Cript Cysteine-rich PDZ-binding protein in Mus musculus [O70333]

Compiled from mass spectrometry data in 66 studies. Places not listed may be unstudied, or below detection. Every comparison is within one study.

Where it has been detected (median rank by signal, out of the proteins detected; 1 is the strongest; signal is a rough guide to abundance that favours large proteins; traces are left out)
  inhibitory forebrain neurons; #560 of 3800 (1 study)
  morula; #1300 of 3300 (1 study)
  muscle stem cells; #2000 of 5900 (2 studies, 79 to 4000)
  microglia; #2400 of 7000 (3 studies, 1900 to 4700)
  blood myeloid cells; #2300 of 6000 (1 study)
  pancreatic cancer cells; #2600 of 7100 (1 study)
  pancreatic epithelial cells; #2400 of 5400 (1 study)
  spinal cord stem cell cultures; #2900 of 7700 (1 study)
  CD4+ T cells; #3000 of 7100 (5 studies, 2600 to 4700)
  bone marrow-derived macrophages; #2900 of 6200 (3 studies, 2600 to 3600)
  B cells; #2900 of 6000 (1 study)
  BMA3.1A7 cells; #2800 of 5500 (1 study)
  cultured microglia; #3200 of 7000 (1 study)
  embryonic stem cells; #3100 of 6200 (4 studies, 1900 to 5400)
  CD8+ T cells; #3400 of 6900 (4 studies, 3100 to 4600)
  T cells; #3300 of 6100 (3 studies, 2100 to 4700)
  J774A.1 cells; #3300 of 5900 (1 study)
  tenocytes; #3400 of 6200 (1 study)
  embryonic fibroblasts; #4000 of 8000 (6 studies, 3300 to 5600)
  kidney glomerulus; #4200 of 8800 (1 study)
  spleen; #4100 of 8100 (2 studies, 3800 to 4400)
  head; #3500 of 5800 (1 study)
  RAW264.7 cells; #3600 of 6200 (1 study)
  posterior presomitic mesoderm; #4000 of 7400 (1 study)
  kidney; #4200 of 7900 (3 studies, 2800 to 5600)
  embryo; #3600 of 5700 (1 study)
  immortalized bone marrow-derived macrophages; #3400 of 4900 (3 studies, 1800 to 3600)
  thymus; #4300 of 8000 (1 study)
  anterior presomitic mesoderm; #4200 of 7500 (1 study)
  mIMCD3 cells; #3600 of 5400 (1 study)
  MEF cells; #3600 of 5100 (1 study)
  somites; #4400 of 7500 (1 study)
  pluripotent stem cells; #4500 of 7000 (1 study)
  femur; #4300 of 6200 (1 study)
  bone marrow inflammatory monocytes; #4500 of 6700 (1 study)
  testis; #5300 of 8500 (2 studies, 5200 to 5400)
  blood progenitor cells; #5200 of 8300 (1 study)
  BV-2 cells; #5300 of 8100 (1 study)

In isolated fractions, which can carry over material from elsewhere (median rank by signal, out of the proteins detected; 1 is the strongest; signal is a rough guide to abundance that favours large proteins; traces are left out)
  embryonic stem cells, chromatin; #2400 of 7900 (1 study)

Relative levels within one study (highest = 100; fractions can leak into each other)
  microglia 100, cultured microglia 37, BV-2 cells 10

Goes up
  mouse embryonic stem cell-derived gastruloids; 48 h vs 0 h: 2.7x (n=3)
  mouse embryonic stem cell-derived gastruloids; 72 h vs 0 h: 2.9x (n=3)
  mouse embryonic stem cell-derived gastruloids; 96 h vs 0 h: 2.4x (n=3)
  mouse embryonic stem cell-derived gastruloids; 120 h vs 0 h: 1.9x (n=3)
  liver of mice; CDAHFD vs regular chow: 1.7x (n=6)
  allograft tumors of mouse melanoma cells grown in C57BL/6 mice; Ndufs4 knockout vs non-targeting control: 2.4x (n=4)
  mouse NIH-3T3 fibroblasts; valinomycin with oleic acid vs valinomycin alone: quantified only in Valinomycin + oleic acid (n=3)

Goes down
  primary B cells from mouse lymph nodes; activated vs naive: 1.6x (n=3)
  CD19+ B cells sorted from lymph nodes of adult C57BL/6 mice; LPS and IL-4 (24 h) vs naive: 1.5x (n=3)
  B cells purified from lymph nodes of adult C57BL/6 mice; anti-CD40 (40 h) vs naive: 1.6x (n=3)
  B cells purified from lymph nodes of adult C57BL/6 mice; anti-CD40 + IL-4 (40 h) vs naive: 1.6x (n=3)
  B cells purified from lymph nodes of adult C57BL/6 mice; anti-IgM (40 h) vs naive: 2.3x (n=3)
  B cells purified from lymph nodes of adult C57BL/6 mice; anti-IgM + anti-CD40 (40 h) vs naive: 2.7x (n=3); this study has 2 more such comparisons
  primary CD4+ T cells from mice transduced with a Foxk1 vector vs primary CD4+ T cells from mice transduced with an empty vector; FOXK1 overexpression vs empty vector, both activated with CD3/CD28 for 48 h: 1.8x (n=4)
  primary CD4+ T cells from mice transduced with an empty vector; CD3/CD28 activation for 24 h vs non-stimulated, empty vector: 1.5x (n=4)
  primary CD4+ T cells from mice transduced with an empty vector; CD3/CD28 activation for 48 h vs non-stimulated, empty vector: 3x (n=4)
  in vitro activated cytotoxic T lymphocytes from mouse, maintained in IL-2; cycloheximide vs none, during 4.5 h anti-CD3 restimulation, Usp30 knockout: 1.9x (n=4)
  mouse embryonic fibroblasts and early iPSC colonies during reprogramming with Yamanaka factors; CYLD-deficient vs wild-type, day 3 of reprogramming: 1.8x (n=3)
  mouse embryonic fibroblasts and early iPSC colonies during reprogramming with Yamanaka factors; CYLD-deficient vs wild-type, day 4 of reprogramming: 1.9x (n=3)
  mouse EPP2 pancreatic cancer cells with doxycycline-induced Cas9; Ctu1 knockout vs control, both with 50 nM rapamycin: 1.7x (n=5)
  murine T cells; hypoxia vs normoxia, wild type: 2.3x (n=4)
  testes of postnatal day 14 mice; Stra8-Cre Rnu11 (U11 snRNA) knockout vs control: 1.9x (n=3)

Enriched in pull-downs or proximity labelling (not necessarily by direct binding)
  anti-HA pull-downs from mouse B3 pre-B cells; HA-IKZF1 wild-type pull-down vs control cells pull-down: quantified only in IKZF1 wild type (n=3)

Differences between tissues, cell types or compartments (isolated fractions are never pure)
  mouse neural stem cells; nucleus vs whole cell input: 1.8x higher (n=4)